Macaca fascicularis AP3D1, AP-3 complex subunit delta [A0A2K5V773]

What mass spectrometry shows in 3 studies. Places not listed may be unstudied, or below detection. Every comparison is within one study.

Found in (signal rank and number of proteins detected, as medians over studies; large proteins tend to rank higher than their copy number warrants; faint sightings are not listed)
cerebral cortex [rank 560 of 5300 (1 study)]
spinal cord [rank 830 of 5200 (1 study)]
liver [rank 2500 of 4300 (1 study)]

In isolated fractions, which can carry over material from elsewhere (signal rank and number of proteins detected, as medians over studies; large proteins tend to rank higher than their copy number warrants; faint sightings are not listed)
cerebral cortex, synaptosomes [rank 1600 of 7900 (1 study)]